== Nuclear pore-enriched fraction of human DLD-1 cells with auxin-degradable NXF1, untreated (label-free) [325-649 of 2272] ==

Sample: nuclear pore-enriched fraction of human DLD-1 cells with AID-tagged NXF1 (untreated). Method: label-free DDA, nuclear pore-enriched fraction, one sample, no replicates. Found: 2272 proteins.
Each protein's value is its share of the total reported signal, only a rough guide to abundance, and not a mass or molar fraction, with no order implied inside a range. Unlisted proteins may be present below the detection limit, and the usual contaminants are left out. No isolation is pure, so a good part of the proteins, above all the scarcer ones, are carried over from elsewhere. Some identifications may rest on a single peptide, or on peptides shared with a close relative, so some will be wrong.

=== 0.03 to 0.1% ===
AAAS; ACTN4; ADAR; AFDN; AHCTF1; AIMP1; API5; ARGLU1; ARPC2; ASH2L; ATAD2; CBX3; CD55; CDCP1; CDH1; CHD1; DBNL; DDX1; DDX24; DDX46; DDX6; DPF2; EED; EEF1A1; EIF2S2; EIF5B; ERC1; ERCC3; FAM83H; FARSB.
FAT1; FEN1; FIP1L1; GTF2I; GTF3C2; H1-5; HSP90B1; IARS1; IK; IMPDH2; KDM2A; KIAA1217; LGALS3; LGALS8; LYAR; MED12; METAP1; MLLT3; MPHOSPH10; MPHOSPH8; MTDH; MYH10; MYO18A; NBN; NHS; NIPBL; NKRF; NOL11; NOL6; NOL8.
NUP43; NXF1; PCBP1; PCNT; PDLIM5; PHF3; PLRG1; POLR1G; PPP1R12A; PRKDC; PRPF4; PRSS23; QARS1; RAI14; RBBP5; RBM26; RBM33; RNF20; RNF40; RNPS1; RPL4; RRP15; RUVBL2; SAP18; SEPTIN8; SERBP1; SF3A1; SMARCD1; SND1; SON.
SRRT; SRSF1; STAG2; SUN1; SUPT5H; TAF5; TASOR; TMEM209; TNKS1BP1; TPX2; TRIM25; U2AF2; UTP4; VDAC1; VDAC2; WDR75; WDR82; XRCC5; XRCC6; ZMYND8.

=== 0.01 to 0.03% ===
ABI1; ABLIM1; ACTBL2; AIFM1; AKAP2; AKAP9; ANAPC1; ANXA2; AP2A1; AP2A2; AP2M1; ARHGAP32; ARID2; ARPC5; ATRX; ATXN2; BMS1; BPTF; BRD8.
CARMIL1; CAVIN1; CBX8; CC2D1A; CCNK; CCT7; CDC27; CDC40; CDC42BPA; CDC42BPB; CENPF; CHAF1A; CHAF1B; CHD2; CIT; CLIP1; CLIP2; CMAS; CMTR1.
COIL; CPSF2; CSTF2; CTDSPL2; CTNNA1; CTNNB1; CTR9; DARS1; DAZAP1; DCTN1; DDX18; DDX39B; DDX47; DENR; DLG1; DMAP1; DNAJA1; DNAJA3; DNAJC2.
DNTTIP2; DOCK9; EEF1G; EEF2; EIF2S1; EIF2S3; EIF4A3; EMG1; EPB41; EPB41L2; EPCAM; ERCC2; EXOSC7; EZH2; FLII; FLOT2; FXR1; GAR1; GLIPR2.
GLYR1; GRWD1; GTF3C3; GTF3C5; HIRA; HMGB3; HMGN1; HMGN2; HNRNPM; HSP90AA1; HSPA14; HSPA9; HSPB1; IWS1; KARS1; KAT7; KDM1B; KIF23; LLGL2.
LRRC59; LSR; LUC7L2; LUC7L3; MAP1S; MAP2; MAP7; MARK2; MCM3AP; MDC1; MED15; MED16; MED17; MFAP1; MTA1; MTHFD2; MYADM; MYBBP1A; MYH14.
MYL6; NDC1; NFIB; NHERF2; NOL10; NOS1AP; NSD3; NUP210; OCLN; ORC2; PAF1; PAFAH1B1; PATJ; PDLIM7; PHF6; PKP4; PLCB3; PLEKHA5; POLDIP3.
POLR1B; POP1; PPIG; PRDX2; PRKAR2A; PRP4K; PTPN13; PWP1; RAD23B; RARS1; RBM27; RBM28; RBPJ; RCL1; RFC2; RFC4; RING1; RPA1; RPL3.
RPN1; RPS2; RPS3A; RPS9; RRP1B; RRP8; RSL1D1; RTCB; RUNX2; SARG; SCAF11; SEPTIN10; SETD1A; SH3KBP1; SHROOM3; SLTM; SMARCA2; SNRPA; SNRPC.
SORBS2; SPECC1; SPECC1L; SPOUT1; SPTBN2; SREK1; SRSF11; SRSF7; SSBP1; STAG1; STT3B; SUZ12; TAF4; TAF6; TGFBI; TOE1; TOX4; TRA2B; TRRAP.
TUBA1C; TUBA4A; TUBB6; TWF1; TXLNA; U2SURP; UBAP2L; USP6NL; UTP15; UTP18; UTP25; VASP; VILL; VIRMA; WBP11; WIZ; WTAP; YARS1; ZC3H13.
ZC3H15; ZC3H4; ZMYM3; ZMYM4; ZNF185; ZNF592.